Title: XP_020957544.1 (heterogeneous nuclear ribonucleoprotein D0 isoform X4), Sus scrofa

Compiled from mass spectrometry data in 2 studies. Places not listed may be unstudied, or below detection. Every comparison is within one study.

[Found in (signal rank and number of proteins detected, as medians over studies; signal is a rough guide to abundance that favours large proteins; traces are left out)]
- skeletal muscle (upper arm); #450 of 1600 (1 study)
- skeletal muscle (thigh); #470 of 1700 (1 study)
- skeletal muscle; #520 of 1800 (2 studies, 510 to 520)
- triceps brachii muscle; #610 of 950 (1 study)